14-3-3 protein epsilon (YWHAE), Sus scrofa

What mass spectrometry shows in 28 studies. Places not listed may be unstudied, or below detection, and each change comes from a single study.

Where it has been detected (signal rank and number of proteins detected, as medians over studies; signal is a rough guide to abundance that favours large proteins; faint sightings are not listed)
* artery [rank 30 of 2100 (1 study)]
* jejunum (Sus scrofa domesticus with Porcine epidemic diarrhea virus) [rank 30 of 1300 (1 study)]
* jejunum [rank 33 of 1300 (1 study)]
* lung lower lobe [rank 53 of 3200 (1 study)]
* anterior pituitary cells [rank 85 of 6400 (1 study)]
* lung upper lobe [rank 61 of 2900 (1 study)]
* airway leukocytes [rank 58 of 2400 (1 study)]
* pituitary gland [rank 96 of 6400 (1 study)]
* lung [rank 80 of 4200 (2 studies, 32 to 130)]
* lung [rank 39 of 920 (1 study)]
* longissimus dorsi muscle [rank 100 of 5100 (1 study)]
* granulosa cells [rank 81 of 3100 (1 study)]
* fermented sausage (Sus scrofa with Lactococcus lactis) [rank 67 of 1900 (1 study)]
* heart left ventricle [rank 79 of 2400 (2 studies, 68 to 90)]
* cerebral cortex [rank 120 of 4600 (1 study)]
* skeletal muscle [rank 96 of 1900 (2 studies, 82 to 110)]
* oocytes [rank 92 of 1700 (1 study)]
* caudate nucleus [rank 170 of 5100 (1 study)]
* heart [rank 120 of 2400 (1 study)]
* pancreas [rank 200 of 6000 (1 study)]
* peripheral blood mononuclear cells [rank 230 of 2800 (1 study)]
* liver [rank 300 of 1900 (1 study)]

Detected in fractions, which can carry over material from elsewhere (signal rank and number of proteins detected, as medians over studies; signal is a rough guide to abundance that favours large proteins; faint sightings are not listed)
* artery, decellularized extracellular matrix [rank 33 of 2400 (1 study)]
* small intestine, extracellular matrix [rank 27 of 700 (1 study)]
* gastric parietal cells, stimulation-associated vesicles [rank 90 of 2400 (1 study)]
* seminal plasma, extracellular vesicles [rank 76 of 1700 (3 studies, 54 to 100)]
* gastric parietal cells, tubulovesicles [rank 100 of 2400 (1 study)]
* liver, microsomes [rank 87 of 1600 (1 study)]
* kidney, cytosol [rank 100 of 1600 (1 study)]
* small intestine, decellularized extracellular matrix [rank 62 of 320 (1 study)]
* liver, cytosol [rank 140 of 1300 (1 study)]
* stomach, extracellular matrix [rank 100 of 560 (1 study)]
* liver, microsomes [rank 480 of 1800 (1 study)]

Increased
* abdominal sepsis with early APRV vs sham laparotomy, in blood plasma of female Yorkshire pigs depleted of abundant proteins, 36 h into the experiment: 3x (n=4)